**Flavin-containing monooxygenase 1 (Fmo1), Mus musculus**

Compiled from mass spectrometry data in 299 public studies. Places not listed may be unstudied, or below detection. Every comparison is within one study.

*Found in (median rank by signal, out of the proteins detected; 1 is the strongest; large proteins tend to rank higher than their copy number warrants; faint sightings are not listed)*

lung endothelial cells | #76 of 900 (1 study)
lung tumor | #230 of 5500 (1 study)
lung | #220 of 5000 (22 studies, middle half 130 to 370)
adipose tissue | #290 of 6500 (1 study)
liver endothelial cells | #260 of 4100 (1 study)
liver sinusoidal endothelial cells | #370 of 6500 (1 study)
hepatocytes | #390 of 5300 (4 studies, 290 to 1900)
brown adipose tissue | #360 of 3800 (12 studies, middle half 320 to 500)
kidney | #410 of 4800 (28 studies, middle half 300 to 510)
gonadal adipose tissue | #490 of 6400 (1 study)
glomeruli | #620 of 9700 (1 study)
liver | #430 of 4500 (96 studies, middle half 370 to 590)
superior mesenteric artery | #320 of 2400 (1 study)
glomerular endothelial cells | #440 of 4000 (1 study)
subcutaneous white adipose tissue | #540 of 6100 (3 studies, 460 to 840)
tendon | #460 of 3600 (1 study)
skeletal muscle endothelial cells | #230 of 810 (1 study)
lung neutrophils | #540 of 3800 (1 study)
kidney glomerulus | #840 of 8800 (1 study)
kidney tubules | #740 of 6100 (2 studies, 450 to 1000)
gonadal white adipocytes | #850 of 7600 (1 study)
heart endothelial cells | #300 of 820 (1 study)
brain endothelial cells | #640 of 3700 (6 studies, 400 to 1200)
aorta | #640 of 3600 (5 studies, 210 to 1100)
kidney (Mus musculus with Mouse kidney parvovirus) | #510 of 2100 (1 study)
epididymal white adipose tissue | #840 of 4800 (5 studies, 640 to 1200)
fetal liver HSPCs | #770 of 3800 (1 study)
liver-recruited macrophages | #890 of 4600 (1 study)
subcutaneous adipose tissue | #1000 of 6200 (2 studies, 600 to 1500)
thoracic aorta | #920 of 4400 (2 studies, 490 to 1300)
dorsal root ganglion | #1400 of 7900 (3 studies, 1100 to 1500)
C2C12 myotubes | #1200 of 5400 (2 studies, 900 to 1400)
cerebral microvessels | #770 of 2300 (1 study)
aortic root | #820 of 2400 (1 study)
forebrain | #1500 of 7600 (1 study)
thymus | #1600 of 7900 (2 studies, 1500 to 1600)
gonadal white adipose tissue | #570 of 1000 (1 study)
small mesenteric artery | #580 of 1100 (1 study)
mammary xenograft tumor (Homo sapiens with Mus musculus) | #1600 of 8100 (1 study)
primary hepatocytes | #1300 of 4900 (2 studies, 1100 to 1600)
diaphragm | #1600 of 6100 (1 study)
sciatic nerve | #1600 of 6700 (4 studies, 1200 to 2300)
visceral adipose tissue | #1600 of 6300 (2 studies, 870 to 2300)
glomerulus | #1300 of 4200 (5 studies, 460 to 2000)
muscle-tendon junction | #1200 of 3400 (1 study)
astrocytes | #1700 of 6200 (1 study)
back skin | #1300 of 3600 (1 study)
kidney cortex | #940 of 1800 (1 study)
cardiomyocytes | #1700 of 5800 (2 studies, 1000 to 2400)
back skin dermis | #980 of 1900 (1 study)
heart left ventricle | #1500 of 4600 (4 studies, 950 to 2200)
abscess interface (Mus musculus with Staphylococcus aureus) | #1100 of 2200 (1 study)
cortical thymic epithelial cells | #1300 of 2900 (1 study)
muscle | #1400 of 3500 (2 studies, 1100 to 1700)
circle of Willis | #1500 of 4000 (1 study)
left ventricle | #1700 of 4900 (4 studies, 1600 to 2500)
ear dermis | #1100 of 2000 (1 study)
right ventricle | #1700 of 4900 (3 studies, 1600 to 2300)
rectus femoris muscle | #1300 of 2700 (1 study)
right atrium | #1900 of 5500 (2 studies, 1400 to 2400)
soleus muscle | #1800 of 4800 (5 studies, 1100 to 2400)
heart | #1800 of 4400 (22 studies, middle half 1500 to 2100)
heart infarct border zone | #1500 of 2900 (1 study)
skeletal muscle | #1800 of 3800 (9 studies, middle half 1600 to 2100)
spinal cord stem cell cultures | #2700 of 7700 (1 study)
quadriceps muscle | #2200 of 4700 (2 studies, 1700 to 2600)
left atrium | #2400 of 5300 (2 studies, 1600 to 3200)
skin fibroblasts | #2500 of 5400 (1 study)
submandibular gland | #2200 of 3900 (1 study)
bone marrow | #3100 of 7600 (2 studies, 2600 to 3500)
gastrocnemius muscle | #2400 of 4100 (3 studies, 1100 to 2900)
striatum | #3600 of 8800 (1 study)
LM3 cells | #2900 of 5800 (1 study)
forepaw | #2300 of 3500 (1 study)
cortex | #3200 of 6700 (1 study)
sublingual gland | #2500 of 3900 (1 study)
pelvis | #3100 of 6100 (1 study)
stomach | #3600 of 7700 (3 studies, 3000 to 4100)
muscle stem cells | #3200 of 5900 (2 studies, 2900 to 3400)
brain | #3600 of 7500 (7 studies, 1600 to 5800)
colon | #3800 of 8200 (2 studies, 3300 to 4400)
ovary | #3500 of 6900 (2 studies, 3500 to 3600)
colon epithelial cells | #2900 of 4700 (1 study)
reprogrammed hepatocytes | #2700 of 3800 (1 study)
cortical cultures (Mus musculus with Human alphaherpesvirus 1) | #2900 of 4100 (1 study)
hypothalamus | #3800 of 7100 (3 studies, 3200 to 4100)
spleen | #4100 of 8200 (4 studies, 2400 to 5600)
large intestine | #4000 of 7300 (1 study)
pancreas | #4100 of 7400 (2 studies, 3300 to 4800)
pancreatic epithelial cells | #3500 of 5400 (1 study)
paw skin | #4000 of 6900 (2 studies, 3900 to 4100)
nucleus accumbens | #3500 of 5400 (1 study)
hippocampus | #4200 of 7500 (4 studies, 3000 to 5700)
small intestine | #4100 of 6900 (1 study)
C2C12 cells | #4500 of 7200 (1 study)
cerebral cortex | #4700 of 7800 (2 studies, 4500 to 4900)
primary myoblasts | #4100 of 6000 (1 study)
thalamus | #5200 of 8800 (1 study)
embryo head | #4900 of 7400 (1 study)
intestine | #5300 of 8000 (1 study)
hepatoma cells | #5700 of 8600 (1 study)
testis | #5900 of 8400 (3 studies, 4600 to 6100)

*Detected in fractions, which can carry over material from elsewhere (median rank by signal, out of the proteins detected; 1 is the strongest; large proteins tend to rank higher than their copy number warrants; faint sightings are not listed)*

lung, extracellular vesicles | #66 of 2600 (1 study)
lung, integral membranes | #80 of 2200 (1 study)
kidney, integral membranes | #75 of 1700 (1 study)
liver, cytoplasm | #220 of 6600 (1 study)
adipocytes, extracellular vesicles | #120 of 1800 (1 study)
lung, nuclear extract | #260 of 7400 (1 study)
kidney, extracted fraction | #150 of 2300 (1 study)
lung, soluble fraction | #160 of 1900 (1 study)
brain microvessels, microvascular fragments | #360 of 9100 (1 study)
liver, nuclear extract | #320 of 6500 (1 study)
primary hepatocytes, insoluble fraction | #190 of 2200 (1 study)
placenta, extracellular vesicles | #160 of 1200 (1 study)
lung, insoluble fraction | #240 of 2000 (1 study)
liver, mitochondria | #250 of 2200 (5 studies, 130 to 550)
liver, membranes | #350 of 3500 (1 study)
kidney tubular epithelial cells, mitochondria | #230 of 1400 (1 study)
brown adipose tissue, mitochondria | #360 of 2700 (2 studies, 250 to 480)
urinary bladder, integral membranes | #360 of 1800 (1 study)
kidney, nuclear extract | #750 of 7200 (1 study)
heart, integral membranes | #320 of 1100 (1 study)
liver, post-nuclear supernatant | #690 of 3800 (1 study)
inferior colliculus, synaptosome-enriched P2 fraction | #790 of 4700 (1 study)
liver, nucleus | #710 of 2800 (1 study)
heart, membranes | #950 of 4900 (1 study)
gastrocnemius muscle, soluble fraction | #1200 of 4300 (1 study)
gonadal white adipocytes, culture medium | #2000 of 6900 (1 study)

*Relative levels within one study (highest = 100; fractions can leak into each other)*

right atrium 100, right ventricle 92, left ventricle 87, left atrium 47
lung 100, kidney 84, liver 68, spleen 52, down to telencephalon 31
kidney 100, liver 75, brain 17
kidney 100, lung 58
tendon 100, muscle-tendon junction 26, skeletal muscle 12
kidney 100, liver 86, brain 18
lung 100, subcutaneous white adipose tissue 34, gonadal adipose tissue 33, kidney 20, down to brain 1
sciatic nerve 100, dorsal root ganglion 69, paw skin 16, dorsal spinal cord 6

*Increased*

adenine-induced chronic kidney disease vs control diet, both vehicle-treated, in tibial bone marrow of adult male C57BL/6JCrl mice: 2-fold (n=5)
cold (6 °C) for 3 days vs thermoneutrality (30 °C), in crude mitochondrial fraction from brown adipose tissue of adult mice: 1.6-fold (n=3)
cold (6 °C) for 7 days vs thermoneutrality (30 °C), in crude mitochondrial fraction from brown adipose tissue of adult mice: 1.9-fold (n=3)
oxaliplatin (50 uM, 48 h) vs vehicle, in cultured dorsal root ganglion explants of adult wild-type mice: 1.6-fold (n=4)
oxaliplatin (25 uM, 48 h) vs vehicle, in cultured dorsal root ganglion explants of adult wild-type mice: 1.5-fold (n=4)
COX10 knockout vs wild type, in gastrocnemius muscle of adult male mice: 2.1-fold (n=3)
4 weeks vs 1 week of age, in kidney of C57BL/6J mice: 2.8-fold (n=10)
hepatocyte-specific Atg7 knockout vs control, in cytoplasmic fraction of livers from 3-month-old C57BL/6 mice: 1.8-fold
cerulein-induced acute pancreatitis vs sham, in pancreas of mice: 1.9-fold (n=6)

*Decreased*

obese vs lean mice, ultracentrifugation-isolated AdEVs, in adipocyte-derived extracellular vesicles from epididymal white adipose tissue of male C57BL/6J mice, isolated by ultracentrifugation: 1.7-fold (n=4)
obese vs lean mice, SEC-isolated AdEVs, in adipocyte-derived extracellular vesicles from epididymal white adipose tissue of male C57BL/6J mice, isolated by size-exclusion chromatography: 2.5-fold (n=4)
high-fat diet vs regular chow diet, 6 months, in aorta of Ldlr-deficient mice: 2.3-fold (n=4)
bispecific anti-sclerostin/DKK1 antibody vs vehicle, in chronic kidney disease mice, in tibial bone marrow of adult male C57BL/6JCrl mice: 1.6-fold (n=5)
4 weeks vs 1 week of age, in brain of C57BL/6J mice: 2.1-fold (n=9)
high-fat diet vs normal chow diet, in interscapular brown adipose tissue of mice: 1.7-fold (n=4)
12 weeks high-fat diet vs chow diet, in wild type, in brown adipose tissue of mice: 1.5-fold (n=4)
T-cadherin siRNA vs control siRNA, in C2C12 mouse myotubes: 2.1-fold (n=4)
8 weeks high-fat diet vs 8 weeks regular chow, in epididymal visceral white adipose tissue of mice: 6-fold (n=5)
4 weeks high-fat diet then 4 weeks chow vs 8 weeks regular chow, in epididymal visceral white adipose tissue of mice: 6.4-fold (n=5)
unilateral ureteral obstruction vs sham operation, in kidney of adult mice: 15-fold (n=5)
liver-specific Uox knockout vs control, in kidney of mice with hepatocyte-specific Uox deletion and control mice: 1.5-fold (n=6)
podocyte-specific Thsd7a knockout vs wild type, both injected with control IgG, in isolated glomeruli of mice: 3-fold (n=8)
DEN-induced tumor vs saline-treated liver, in mitochondria isolated from liver of adult C3H/HeJ mice: 2.6-fold (n=8)
Apc/Smad4 intestinal cancer cachexia vs wild-type littermates, females, in liver of C57BL/6N-background mice: 1.9-fold (n=2)
Apc/Smad4 intestinal cancer cachexia vs wild-type littermates, males, in liver of C57BL/6N-background mice: 1.4-fold (n=2)
SEKI melanoma xenograft cachexia vs tumour-free controls, females, in liver of BALB/c nude mice: 2.3-fold (n=2)
SEKI melanoma xenograft cachexia vs tumour-free controls, males, in liver of BALB/c nude mice: 1.5-fold (n=2)
C26 tumour-bearing cachexia vs PBS control, both vehicle-treated, in liver of adult male CD2F1 mice: 2.1-fold (n=4)
bleomycin-induced fibrosis at day 28 vs healthy day 0, in lung tissue of mice: 2-fold (n=4)
bleomycin vs saline, in Vcan heterozygous mice, in lung tissue of mice: 2.2-fold (n=3)
bleomycin (21 days) vs PBS, in wild type, in lung of adult C57BL/6J mice: 1.7-fold (n=3)
Pkp2 conditional knockout vs control, in right ventricle of mice: 1.3-fold (n=5)
smooth muscle-specific LRP1 knockout vs wild type, in superior mesenteric artery of 14-week-old mice: 2.6-fold (n=4)
high-fat diet vs control diet, in visceral white adipose tissue of adult male C57BL/6 mice: 2.7-fold (n=6)
high-fat diet in low responders vs control diet, in visceral white adipose tissue of adult male C57BL/6 mice: 2-fold (n=6)

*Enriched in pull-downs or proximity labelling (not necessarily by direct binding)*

probe 3aa-labelled enrichment vs no-probe control, in streptavidin enrichments from pieces of mouse liver incubated with clickable probes: 3.2-fold (n=6)
B2 SINE 5' fragment RNA pull-down vs biotin-only pull-down, in sciatic nerve axoplasm of mice, pulled down with biotinylated RNA: 3.4-fold (n=3)
B2 SINE 3' fragment RNA pull-down vs biotin-only pull-down, in sciatic nerve axoplasm of mice, pulled down with biotinylated RNA: 2.8-fold (n=3)

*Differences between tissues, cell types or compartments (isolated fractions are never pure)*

abscess interface vs cortex, 10 days post infection, in Mus musculus: quantified only in Cortex 10 dpi (n=2)
brain capillary fraction vs whole brain lysate, in Mus musculus: 5.3-fold higher (n=4)
isolated brain endothelial cells vs full brain tissue, in Mus musculus: 110-fold higher (n=4)
dorsal spinal cord vs dorsal root ganglia, in Mus musculus: 11-fold lower (n=6)
kidney vs brain, in Mus musculus: 5.9-fold higher (n=2)
kidney vs brain, in Mus musculus: 5.6-fold higher (n=2)
kidney vs liver, ZT4, in Mus musculus nuclear extract: 2-fold lower (n=3)
abscess vs cortex, 4 days post infection, in Mus musculus: 2.7-fold lower (n=3)
abscess vs cortex, 10 days post infection, in Mus musculus: quantified only in Cortex 10 dpi (n=2)
left atrium vs left ventricle, in heart tissue of mice: 1.7-fold lower (n=3)
lobule layer 8 vs lobule layer 1, in hepatocytes sorted by CD73 and E-cadherin from mouse liver: 4-fold lower (n=5)
liver vs brain, in Mus musculus: 4.5-fold higher (n=2)
liver vs brain, in Mus musculus: 4.8-fold higher (n=2)
lung vs kidney, in Mus musculus: 1.9-fold lower (n=3)
lung vs liver, in Mus musculus membranes: 2.3-fold higher (n=3)
lung vs liver, ZT7, in Mus musculus nuclear extract: 2.1-fold higher (n=3)
mesangial cells vs endothelial cells, in Mus musculus: 26-fold lower (n=5)
podocytes vs endothelial cells, in Mus musculus: 54-fold lower (n=5)
tendon vs central muscle, in soleus muscle of mice, dissected into parts: 8.1-fold higher (n=4)
tendon vs muscle-tendon junction, in soleus muscle of mice, dissected into parts: 3.7-fold higher (n=4)